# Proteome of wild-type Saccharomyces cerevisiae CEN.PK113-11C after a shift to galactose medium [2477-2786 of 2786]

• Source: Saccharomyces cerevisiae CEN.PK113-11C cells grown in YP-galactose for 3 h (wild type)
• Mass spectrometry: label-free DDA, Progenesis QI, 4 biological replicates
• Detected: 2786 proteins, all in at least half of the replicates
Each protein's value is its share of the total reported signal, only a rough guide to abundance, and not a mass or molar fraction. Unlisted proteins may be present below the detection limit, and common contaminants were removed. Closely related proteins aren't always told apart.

CENPK1137D_4052 (Ivy1p) [N1P509]: 7.8 ppm; CENPK1137D_1869 (Geranylgeranyl transferase type-2 subunit beta) [N1NXV8]: 7.8 ppm; CENPK1137D_3300 (Protein YIP) [N1P6G5]: 7.8 ppm; CENPK1137D_1099 (Oma1p) [N1NZK4]: 7.8 ppm; CENPK1137D_4370 (Cdc36p) [N1P951]: 7.8 ppm; CENPK1137D_3988 (Exocyst complex component SEC5) [N1PAE6]: 7.7 ppm; CENPK1137D_3818 (Ptc1p) [N1PAB2]: 7.7 ppm; CENPK1137D_3465 (Pcl6p) [N1P6Y3]: 7.7 ppm; CENPK1137D_566 (Skg3p) [N1NZS5]: 7.7 ppm; CENPK1137D_5246 (Protein BIG1) [N1P2R0]: 7.7 ppm; ALG13 (UDP-N-acetylglucosamine transferase subunit ALG13) [N1P5I6]: 7.6 ppm; CENPK1137D_2800 (Cytosolic Fe-S cluster assembly factor NAR1) [N1NY14]: 7.6 ppm; CENPK1137D_896 (Eisosome protein SEG2) [N1P0G7]: 7.6 ppm; CENPK1137D_3783 (FAD synthase) [N1PAA5]: 7.5 ppm; CENPK1137D_783 (Bpt1p) [N1NZV6]: 7.5 ppm; CENPK1137D_2927 (Rna15p) [N1P1Y1]: 7.5 ppm; CENPK1137D_5152 (YIL161W-like protein) [N1P4E7]: 7.5 ppm; CENPK1137D_1248 (Pep8p) [N1P0V9]: 7.5 ppm; MED17 (Mediator of RNA polymerase II transcription subunit 17) [N1P7I5]: 7.5 ppm; CENPK1137D_714 (6-phosphofructo-2-kinase domain-containing protein) [N1NYN3]: 7.5 ppm; CENPK1137D_2359 (polynucleotide adenylyltransferase) [N1NYZ5]: 7.4 ppm; CENPK1137D_5016 (Age2p) [N1P263]: 7.4 ppm; CENPK1137D_2850 (Methylenetetrahydrofolate reductase) [N1P5B8]: 7.4 ppm; CENPK1137D_1478 (fructose-2,6-bisphosphate 2-phosphatase) [N1P1F9]: 7.4 ppm; CENPK1137D_2921 (tRNA wybutosine-synthesizing protein 3) [N1P386]: 7.4 ppm; CENPK1137D_546 (Sec10p) [N1NZR2]: 7.4 ppm; CENPK1137D_4868 (Uncharacterized protein) [N1PAX2]: 7.4 ppm; CENPK1137D_1921 (cAMP-dependent protein kinase) [N1NVN4]: 7.3 ppm.
CENPK1137D_3933 (Fob1p) [N1PAD5]: 7.3 ppm; CENPK1137D_2638 (Conserved oligomeric Golgi complex subunit 6) [N1NY18]: 7.3 ppm; CENPK1137D_4470 (Bik1p) [N1P988]: 7.2 ppm; CENPK1137D_1672 (ATP-dependent RNA helicase SUV3, mitochondrial) [N1P1T5]: 7.2 ppm; CENPK1137D_266 (Taf7p) [N1NZ16]: 7.2 ppm; CENPK1137D_4136 (Tfb1p) [N1P6V8]: 7.2 ppm; CENPK1137D_4414 (Bud31p) [N1P7W4]: 7.2 ppm; CENPK1137D_2825 (Chromatin-remodeling ATPase INO80) [N1P580]: 7.2 ppm; CENPK1137D_2836 (Flc3p) [N1P2Y9]: 7.2 ppm; CENPK1137D_4117 (Hda2p) [N1P565]: 7.2 ppm; CENPK1137D_3802 (non-specific serine/threonine protein kinase) [N1P4C6]: 7.1 ppm; CENPK1137D_2480 (2,4-dienoyl-CoA reductase [(3E)-enoyl-CoA-producing]) [N1NX96]: 7.1 ppm; CENPK1137D_1329 (ubiquitinyl hydrolase 1) [N1P022]: 7.1 ppm; CENPK1137D_3786 (Sir2p) [N1P5V5]: 7.1 ppm; CENPK1137D_1537 (Bem4p) [N1P1E4]: 7.1 ppm; CENPK1137D_4747 (Msi1p) [N1P6Y4]: 7 ppm; CENPK1137D_3089 (YGR122Wp-like protein) [N1P419]: 7 ppm; CENPK1137D_4876 (Psy4p) [N1P8R8]: 7 ppm; CENPK1137D_5280 (Nsg1p) [N1P9F8]: 7 ppm; CENPK1137D_198 (Pah1p) [N1NYI2]: 7 ppm; CENPK1137D_4250 (Sip1p) [N1P8W1]: 7 ppm; CENPK1137D_4618 (DNA repair and recombination protein RDH54) [N1PAS2]: 7 ppm; CENPK1137D_5410 (Ysc83p) [N1P9L1]: 7 ppm; CENPK1137D_2289 (tRNA dimethylallyltransferase) [N1NYT6]: 6.9 ppm; CENPK1137D_2376 (Phosphodiesterase) [N1NW97]: 6.9 ppm; CENPK1137D_1618 (TATA-binding protein-associated factor mot1) [N1NW38]: 6.9 ppm; CENPK1137D_4072 (Gluconokinase) [N1P527]: 6.9 ppm; CENPK1137D_2630 (Sfb2p) [N1NXL0]: 6.9 ppm.
CENPK1137D_1527 (NADPH dehydrogenase) [N1P1D3]: 6.9 ppm; COQ4 (Ubiquinone biosynthesis protein COQ4, mitochondrial) [N1PAF4]: 6.9 ppm; CENPK1137D_864 (Pom34p) [N1NZ04]: 6.8 ppm; CENPK1137D_4969 (Dep1p) [N1P932]: 6.8 ppm; CENPK1137D_5237 (arginine--tRNA ligase) [N1P4L2]: 6.8 ppm; CENPK1137D_4568 (chitin synthase) [N1PAR2]: 6.8 ppm; CENPK1137D_1355 (Nta1p) [N1P8Q8]: 6.7 ppm; CENPK1137D_1382 (Jsn1p) [N1P3K6]: 6.7 ppm; CENPK1137D_1490 (Yak1p) [N1P921]: 6.7 ppm; CENPK1137D_604 (Bur2p) [N1NYF3]: 6.6 ppm; CENPK1137D_4022 (Cab5p) [N1P4X9]: 6.6 ppm; CENPK1137D_5418 (Myo1p) [N1P2S9]: 6.6 ppm; CENPK1137D_1272 (Vps53p) [N1P388]: 6.6 ppm; CENPK1137D_1627 (Ubiquitin carboxyl-terminal hydrolase) [N1P1P1]: 6.6 ppm; CENPK1137D_4101 (Ribonuclease H2 subunit B) [N1P6S2]: 6.6 ppm; CENPK1137D_3060 (Uncharacterized protein) [N1P5U4]: 6.6 ppm; CENPK1137D_167 (Gid8p) [N1P0D4]: 6.6 ppm; CENPK1137D_3385 (Type 1 phosphatases regulator) [N1P6R8]: 6.5 ppm; CENPK1137D_506 (Fps1p) [N1NZP1]: 6.5 ppm; CENPK1137D_4135 (Sum1p) [N1P8L7]: 6.5 ppm; CENPK1137D_1581 (RNA helicase) [N1NVG6]: 6.5 ppm; CENPK1137D_1376 (PCI domain-containing protein) [N1P1N1]: 6.4 ppm; CENPK1137D_1903 (Selenoprotein O) [N1NWM1]: 6.4 ppm; CENPK1137D_4846 (YBR287Wp-like protein) [N1P8P1]: 6.4 ppm; CENPK1137D_2039 (Rod1p) [N1NY77]: 6.4 ppm; CENPK1137D_3754 (protein-tyrosine-phosphatase) [N1P606]: 6.4 ppm; CENPK1137D_3741 (NADH:ubiquinone reductase (non-electrogenic)) [N1P5P6]: 6.4 ppm; CENPK1137D_129 (ATPase synthesis protein 25) [N1NXB4]: 6.4 ppm.
CENPK1137D_3514 (ATPAse stabilizing protein 1) [N1P594]: 6.3 ppm; MED5 (Mediator of RNA polymerase II transcription subunit 5) [N1P4Q4]: 6.3 ppm; CENPK1137D_828 (PWWP domain-containing protein) [N1NZZ1]: 6.3 ppm; CENPK1137D_813 (Origin recognition complex subunit 1) [N1NZY0]: 6.3 ppm; CENPK1137D_4029 (Zinc transporter) [N1P6U4]: 6.3 ppm; CENPK1137D_4408 (Ataxin-10 homolog) [N1PAN0]: 6.3 ppm; CENPK1137D_1110 (PIN domain-containing protein) [N1P876]: 6.3 ppm; CENPK1137D_441 (Spt8p) [N1NZG4]: 6.2 ppm; CENPK1137D_4522 (Rhb1p) [N1P6A7]: 6.2 ppm; CENPK1137D_672 (Glutathione hydrolase) [N1P1J5]: 6.2 ppm; CENPK1137D_423 (Usa1p) [N1NZ25]: 6.2 ppm; CENPK1137D_3279 (Cystathionine beta-lyase) [N1P4L6]: 6.1 ppm; CENPK1137D_2700 (Snf12p) [N1NXR5]: 6.1 ppm; CENPK1137D_3961 (Hpr1p) [N1P6D8]: 6.1 ppm; CENPK1137D_1856 (Mms1p) [N1NVM1]: 6 ppm; CENPK1137D_5316 (Prp8p) [N1P2Y0]: 6 ppm; CENPK1137D_1271 (Mad2p) [N1P1D5]: 6 ppm; CENPK1137D_1597 (Fmp30p) [N1P1K6]: 5.9 ppm; CENPK1137D_2346 (Scd5p) [N1NW82]: 5.9 ppm; CENPK1137D_2123 (Vam3p) [N1NWY3]: 5.9 ppm; CENPK1137D_5116 (Axl2p) [N1P2D9]: 5.9 ppm; CENPK1137D_134 (non-specific serine/threonine protein kinase) [N1NXB8]: 5.9 ppm; CENPK1137D_2967 (Rpn14p) [N1P210]: 5.9 ppm; CENPK1137D_1162 (DNA-directed RNA polymerase subunit) [N1P2Y7]: 5.8 ppm; CENPK1137D_1297 (MIOREX complex component 12) [N1P3B4]: 5.8 ppm; CENPK1137D_617 (K Homology domain-containing protein) [N1P1E3]: 5.8 ppm; CENPK1137D_567 (Mdl1p) [N1P1A7]: 5.8 ppm; CENPK1137D_407 (Rse1p) [N1P0W4]: 5.8 ppm.
CENPK1137D_76 (Ioc4p) [N1NYN4]: 5.8 ppm; CENPK1137D_3067 (Mdr1p) [N1P292]: 5.8 ppm; CENPK1137D_2768 (Sec2p) [N1NYC7]: 5.8 ppm; CENPK1137D_5255 ([Cytochrome c]-lysine N-methyltransferase) [N1P9F1]: 5.7 ppm; CENPK1137D_4855 (Phosphate transporter) [N1P9P3]: 5.7 ppm; CENPK1137D_2684 (Phospholipid:diacylglycerol acyltransferase) [N1NZN8]: 5.7 ppm; CENPK1137D_3934 (Glutamate pyruvate transaminase) [N1P6L1]: 5.6 ppm; CENPK1137D_2628 (Conserved oligomeric Golgi complex subunit 5) [N1NY12]: 5.6 ppm; CENPK1137D_5361 (Histone-lysine N-methyltransferase SET5) [N1P324]: 5.6 ppm; CENPK1137D_1323 (Gea1p) [N1P118]: 5.6 ppm; CENPK1137D_117 (Macro domain-containing protein) [N1P0A0]: 5.6 ppm; CENPK1137D_5230 (Oca5p) [N1P9E3]: 5.6 ppm; CENPK1137D_3996 (Kinase) [N1P6G6]: 5.6 ppm; CENPK1137D_2802 (Kex2p) [N1P547]: 5.5 ppm; CENPK1137D_254 (non-specific serine/threonine protein kinase) [N1NXK9]: 5.5 ppm; CENPK1137D_861 (Bre2p) [N1P0D7]: 5.5 ppm; CENPK1137D_271 (E3 ubiquitin-protein ligase PEP5) [N1NZ20]: 5.5 ppm; CENPK1137D_1465 (Histone-lysine N-methyltransferase) [N1P903]: 5.4 ppm; CENPK1137D_3822 (Mcd1p) [N1P4F1]: 5.4 ppm; CENPK1137D_2865 (Cue3p) [N1P5D8]: 5.3 ppm; CENPK1137D_1025 (Mnn4p) [N1P817]: 5.3 ppm; CENPK1137D_5378 (Yap3p) [N1P2M5]: 5.3 ppm; CENPK1137D_3163 (Cargo-transport protein YPP1) [N1P9Y1]: 5.3 ppm; CENPK1137D_1218 (Laa1p) [N1P0U0]: 5.3 ppm; CENPK1137D_1685 (NAD-dependent protein deacetylase) [N1NVZ7]: 5.3 ppm; CENPK1137D_5128 (Tao3p) [N1P1W4]: 5.3 ppm; CENPK1137D_800 (Sen1p) [N1P7F6]: 5.2 ppm; CENPK1137D_3829 (Repressor of RNA polymerase III transcription MAF1) [N1P6A6]: 5.2 ppm.
CENPK1137D_2902 (Heat shock transcription factor) [N1P1W2]: 5.2 ppm; CENPK1137D_155 (YMR124Wp-like protein) [N1P5L1]: 5.1 ppm; CENPK1137D_4453 (Cytidyltransferase-like domain-containing protein) [N1PAN9]: 5.1 ppm; CENPK1137D_4426 (Uncharacterized protein) [N1P7Q0]: 5.1 ppm; CENPK1137D_113 (Bul2p) [N1NYA8]: 5 ppm; CENPK1137D_1152 (Sry1p) [N1P2X9]: 5 ppm; CENPK1137D_5086 (Dal81p) [N1P2B7]: 5 ppm; CENPK1137D_789 (RNA helicase) [N1NYU2]: 5 ppm; CENPK1137D_2581 (Chromatin modification-related protein) [N1NWK5]: 4.9 ppm; CENPK1137D_2815 (Protein SQS1) [N1NY27]: 4.9 ppm; CENPK1137D_1334 (Pol32p) [N1P026]: 4.9 ppm; CENPK1137D_1430 (Sgm1p) [N1P8X6]: 4.9 ppm; CENPK1137D_325 (ATPase expression protein 2, mitochondrial) [N1P609]: 4.9 ppm; CENPK1137D_2073 (AN1-type domain-containing protein) [N1NWV7]: 4.8 ppm; CENPK1137D_5231 (Ste12p) [N1P2P4]: 4.8 ppm; CENPK1137D_362 (Dia1p) [N1P0S9]: 4.8 ppm; CENPK1137D_2306 (Snf2p) [N1NVY5]: 4.8 ppm; CENPK1137D_3265 (Mds3p) [N1P6C8]: 4.8 ppm; CENPK1137D_4483 (Bud3p) [N1PAP5]: 4.8 ppm; TAH18 (NADPH-dependent diflavin oxidoreductase 1) [N1NW17]: 4.8 ppm; CENPK1137D_5012 (Phospholipid-transporting ATPase) [N1P436]: 4.8 ppm; CENPK1137D_4947 (Ribonuclease P/MRP protein subunit POP5) [N1P7I0]: 4.8 ppm; CENPK1137D_1684 (Swi1p) [N1NXD3]: 4.7 ppm; CENPK1137D_5228 (non-specific serine/threonine protein kinase) [N1P258]: 4.7 ppm; CENPK1137D_5388 (Class E vacuolar protein-sorting machinery protein HSE1) [N1P2N8]: 4.7 ppm; CENPK1137D_4681 (Agp2p) [N1P883]: 4.6 ppm; CENPK1137D_2932 (Och1p) [N1P1Y4]: 4.6 ppm; CENPK1137D_330 (Dss1p) [N1P614]: 4.6 ppm.
CENPK1137D_4535 (Transcription initiation factor TFIID subunit 2) [N1P9B1]: 4.6 ppm; CENPK1137D_1577 (RNA polymerase II transcription factor B subunit 2) [N1P1I8]: 4.6 ppm; CENPK1137D_989 (DNA helicase) [N1NZB4]: 4.5 ppm; CENPK1137D_5303 (Rtt107p) [N1P2D3]: 4.5 ppm; CENPK1137D_2892 (Scy1p) [N1P1V4]: 4.4 ppm; CENPK1137D_2375 (RNA-binding protein VTS1) [N1NX26]: 4.4 ppm; CENPK1137D_2303 (Mpd1p) [N1NXD6]: 4.4 ppm; CENPK1137D_3963 (Mtq2p) [N1PAE1]: 4.4 ppm; CENPK1137D_2959 (Pdr1p) [N1P3Q4]: 4.4 ppm; MMM1 (Maintenance of mitochondrial morphology protein 1) [N1NYY2]: 4.4 ppm; CENPK1137D_1325 (Rav1p) [N1P8N5]: 4.4 ppm; CENPK1137D_960 (UDENN domain-containing protein) [N1P7W1]: 4.3 ppm; CENPK1137D_3133 (Cog1p) [N1P9X5]: 4.3 ppm; CENPK1137D_4682 (Protein arginine N-methyltransferase) [N1P6Q3]: 4.3 ppm; CENPK1137D_280 (ribonuclease III) [N1P5W6]: 4.3 ppm; CENPK1137D_5122 (Vhs2p) [N1P4C5]: 4.2 ppm; CENPK1137D_4067 (RNA helicase) [N1P522]: 4.2 ppm; CENPK1137D_4495 (Mrc1p) [N1P995]: 4.2 ppm; CENPK1137D_4930 (Mitochondrial Rho GTPase) [N1P9S2]: 4.2 ppm; CENPK1137D_2044 (DDHD domain-containing protein) [N1NY79]: 4.2 ppm; CENPK1137D_4653 (Altered inheritance of mitochondria protein 3) [N1PAS9]: 4.2 ppm; CENPK1137D_3014 (Tfc4p) [N1P3U8]: 4.2 ppm; CENPK1137D_5233 (Nam8p) [N1P262]: 4.1 ppm; FDH1/FDH2 (Formate dehydrogenase 1) [N1P3Y5]: 4.1 ppm; CENPK1137D_1153 (Rsm22p) [N1P0P5]: 4.1 ppm; CENPK1137D_4521 (Npp1p) [N1P7V5]: 4.1 ppm; CENPK1137D_4626 (SAGA complex subunit Spt7) [N1P834]: 4.1 ppm; CENPK1137D_4340 (Gfd2/YDR514C-like C-terminal domain-containing protein) [N1P928]: 4.1 ppm.
CENPK1137D_1868 (DNA polymerase epsilon subunit B) [N1NWK4]: 4.1 ppm; CENPK1137D_845 (FAS1 domain-containing protein) [N1P7J7]: 4.1 ppm; CENPK1137D_3526 (Boi2p) [N1P515]: 4 ppm; CENPK1137D_1014 (Serine/threonine-protein kinase TOR) [N1NZF0]: 4 ppm; CENPK1137D_2481 (Serine/threonine-protein phosphatase 4 regulatory subunit 3) [N1NWF0]: 4 ppm; CENPK1137D_1216 (Exocyst complex protein EXO70) [N1P190]: 4 ppm; CENPK1137D_1046 (DASH complex subunit SPC34) [N1P0X0]: 3.9 ppm; CENPK1137D_3555 (Mag1p) [N1P763]: 3.9 ppm; CENPK1137D_306 (Uncharacterized protein) [N1NZ47]: 3.8 ppm; CENPK1137D_3587 (RNA helicase) [N1P3P9]: 3.8 ppm; CENPK1137D_45 (Sok2p) [N1P5C1]: 3.8 ppm; CENPK1137D_2057 (Cyc2p) [N1P2Y8]: 3.8 ppm; CENPK1137D_4087 (FAS1 domain-containing protein) [N1P538]: 3.8 ppm; CENPK1137D_2977 (Pre-mRNA-splicing factor 18) [N1P217]: 3.8 ppm; CENPK1137D_3189 (Kinesin-like protein) [N1P4C2]: 3.8 ppm; CENPK1137D_1168 ([RNA-polymerase]-subunit kinase) [N1P0Q5]: 3.8 ppm; CENPK1137D_4021 (Ref2p) [N1P6J0]: 3.7 ppm; CENPK1137D_3204 (Kel2p) [N1P4E0]: 3.7 ppm; CENPK1137D_3087 (Conserved oligomeric Golgi complex subunit 2) [N1P2B1]: 3.7 ppm; CENPK1137D_3282 (Serine/threonine-protein kinase ATG1) [N1P2V8]: 3.6 ppm; CENPK1137D_4860 (Skt5p) [N1P9P5]: 3.6 ppm; CENPK1137D_331 (Hsh155p) [N1NZ66]: 3.6 ppm; CENPK1137D_3975 (mRNA export factor GLE1) [N1P8A5]: 3.6 ppm; CENPK1137D_258 (Esc1p) [N1NYM6]: 3.6 ppm; CENPK1137D_1719 (Rlf2p) [N1NXG2]: 3.6 ppm; CENPK1137D_770 (Bdf1p) [N1P7C3]: 3.6 ppm; CENPK1137D_946 (Mpe1p) [N1P0L5]: 3.6 ppm; CENPK1137D_2778 (Orc5p) [N1NYD7]: 3.6 ppm.
CENPK1137D_4544 (Condensin complex subunit 2) [N1P861]: 3.6 ppm; CENPK1137D_1416 (Iba57p) [N1P1R9]: 3.5 ppm; CENPK1137D_3706 (Solute carrier family 25 member 38 homolog) [N1P5K7]: 3.5 ppm; CENPK1137D_4378 (DNA damage-binding protein CMR1) [N1PAM4]: 3.5 ppm; CENPK1137D_683 (Cdc25p) [N1NZL3]: 3.5 ppm; CENPK1137D_2338 (Gnt1p) [N1NXH0]: 3.4 ppm; CENPK1137D_263 (Double-strand break repair protein) [N1NYN0]: 3.4 ppm; CENPK1137D_2666 (Isocitrate dehydrogenase) [N1NWR1]: 3.4 ppm; CENPK1137D_4363 (Stl1p) [N1PAM1]: 3.3 ppm; CENPK1137D_635 (sphingosine kinase) [N1P6Z1]: 3.3 ppm; CENPK1137D_1871 (Hda3p) [N1NVM4]: 3.3 ppm; CENPK1137D_1689 (Taf3p) [N1NXD9]: 3.3 ppm; CENPK1137D_2254 (YOR238W-like protein) [N1NYQ6]: 3.3 ppm; CENPK1137D_3335 (Fmp32p) [N1P6K3]: 3.3 ppm; CENPK1137D_1779 (glycine--tRNA ligase) [N1NXM5]: 3.2 ppm; CENPK1137D_978 (Glutathione peroxidase) [N1P0C0]: 3.2 ppm; CENPK1137D_1722 (Mitochondrial aspartate-glutamate transporter AGC1) [N1P205]: 3.2 ppm; CENPK1137D_1562 (Gip3p) [N1P1H4]: 3.2 ppm; CENPK1137D_1928 (Oxidation resistance protein 1) [N1NWN5]: 3.2 ppm; CENPK1137D_4206 (Rga2p) [N1P732]: 3.1 ppm; CENPK1137D_3819 (Med2p) [N1P693]: 3.1 ppm; CENPK1137D_1647 (Ktr6p) [N1P1R2]: 3.1 ppm; CENPK1137D_4235 (Trs120p) [N1P8U7]: 3 ppm; CENPK1137D_2913 (DASH complex subunit DUO1) [N1P9R3]: 3 ppm; CENPK1137D_900 (non-specific serine/threonine protein kinase) [N1P7Q8]: 3 ppm; CENPK1137D_2687 (RNA helicase) [N1P4P7]: 3 ppm; CENPK1137D_2015 (Spt20p) [N1NWE4]: 2.9 ppm; CENPK1137D_1844 (Urn1p) [N1NXU4]: 2.9 ppm.
CENPK1137D_5222 (Nmd2p) [N1P4K0]: 2.9 ppm; CENPK1137D_2058 (Protein HIR) [N1NWU9]: 2.9 ppm; CENPK1137D_534 (Pep3p) [N1NYA7]: 2.9 ppm; CENPK1137D_4482 (Dcc1p) [N1P672]: 2.8 ppm; CENPK1137D_895 (Aspartate aminotransferase) [N1P7Q4]: 2.7 ppm; CENPK1137D_3260 (Carboxypeptidase) [N1P6C2]: 2.7 ppm; CENPK1137D_1173 (Mitochondrial intermediate peptidase) [N1P0Q9]: 2.7 ppm; CENPK1137D_4427 (PI31 proteasome regulator C-terminal domain-containing protein) [N1P633]: 2.7 ppm; CENPK1137D_2596 (Sal1p) [N1NWL5]: 2.7 ppm; CENPK1137D_1780 (Spliceosomal protein DIB1) [N1NW30]: 2.7 ppm; CENPK1137D_1636 (Vacuolar protein sorting-associated protein 28) [N1NVH7]: 2.7 ppm; CENPK1137D_262 (Ubiquitinyl hydrolase 1) [N1P0J5]: 2.6 ppm; CENPK1137D_1853 (Origin recognition complex subunit 4) [N1NWJ7]: 2.6 ppm; CENPK1137D_1359 (Serine/threonine-protein kinase TOR) [N1P044]: 2.6 ppm; CENPK1137D_3771 (Transcription factor MBP1) [N1P5U2]: 2.5 ppm; CENPK1137D_1507 (Nit2p) [N1P413]: 2.5 ppm; CENPK1137D_5176 (Sds3p) [N1P2I7]: 2.5 ppm; CENPK1137D_3669 (RNA helicase) [N1P5R0]: 2.4 ppm; CENPK1137D_2654 (Fap1p) [N1NZL6]: 2.4 ppm; CENPK1137D_4241 (Lrg1p) [N1P766]: 2.3 ppm; CENPK1137D_2588 (Stress response protein NST1) [N1NXY2]: 2.3 ppm; CENPK1137D_910 (Bud2p) [N1P7R7]: 2.3 ppm; CENPK1137D_3105 (Cbf2p) [N1P5X8]: 2.3 ppm; CENPK1137D_4032 (Ume6p) [N1P4Y9]: 2.2 ppm; CENPK1137D_4972 (Swc3p) [N1P7K9]: 2.2 ppm; CENPK1137D_2767 (Topoisomerase 1-associated factor 1) [N1P4Z3]: 2.2 ppm; CENPK1137D_2816 (Cysteine protease) [N1NX11]: 2.2 ppm; CENPK1137D_2769 (Bni1p) [N1NZW9]: 2.1 ppm.
AtBE3_o (A. thaliana branching enzyme 3_USER cloning construct_At2g36390): 2.1 ppm; CENPK1137D_3552 (RNA polymerase II subunit B1 CTD phosphatase RPAP2 homolog) [N1P3M0]: 2.1 ppm; CENPK1137D_4765 (Protein kinase C) [N1P9K6]: 2.1 ppm; CENPK1137D_1289 (Adenylate cyclase) [N1NZZ2]: 1.9 ppm; CENPK1137D_1042 (Phospholipase) [N1P2N9]: 1.8 ppm; CENPK1137D_1203 (Sap185p) [N1P0T1]: 1.8 ppm; CENPK1137D_2108 (Ptc5p) [N1NWX6]: 1.7 ppm; CENPK1137D_2250 (non-specific serine/threonine protein kinase) [N1NWU2]: 1.7 ppm; CENPK1137D_4666 (Boi1p) [N1P871]: 1.7 ppm; CENPK1137D_1611 (NADP-dependent oxidoreductase domain-containing protein) [N1NVH2]: 1.7 ppm; CENPK1137D_3115 (Glycerophosphocholine acyltransferase 1) [N1P5Y5]: 1.7 ppm; CENPK1137D_3359 (Enhancer of polycomb-like protein) [N1P4X2]: 1.6 ppm; CENPK1137D_2290 (Rim20p) [N1NWW6]: 1.6 ppm; CENPK1137D_752 (Smc6p) [N1P1S0]: 1.6 ppm; CENPK1137D_526 (Proline dehydrogenase) [N1NZQ2]: 1.6 ppm; CENPK1137D_496 (RNA exonuclease 3) [N1NZL9]: 1.5 ppm; CENPK1137D_2602 (Apj1p) [N1P4G5]: 1.5 ppm; CENPK1137D_825 (Fmp27p) [N1P7I1]: 1.5 ppm; CENPK1137D_1201 (Phosphatidylinositol 4-kinase) [N1P178]: 1.5 ppm; CENPK1137D_5296 (Nitrogen permease regulator 3) [N1P2V9]: 1.4 ppm; CENPK1137D_1630 ((2E,6E)-farnesyl diphosphate synthase) [N1NVY0]: 1.4 ppm; CENPK1137D_4986 (Bud14p) [N1P8X7]: 1.2 ppm; CENPK1137D_4291 (Spp41p) [N1P7B6]: 1.1 ppm; CENPK1137D_1626 (Yta6p) [N1NVH5]: 1.1 ppm; CENPK1137D_1635 (Hfi1p) [N1NVY2]: 1.1 ppm; CENPK1137D_3810 (Hbt1p) [N1P7W2]: 1 ppm; CENPK1137D_4300 (Prp3p) [N1P901]: 1 ppm; CENPK1137D_741 (Rom2p) [N1P039]: 0.98 ppm.
CENPK1137D_1116 (Skg1p) [N1P120]: 0.88 ppm; CENPK1137D_1521 (Pheromone-regulated membrane protein 10) [N1P249]: 0.74 ppm.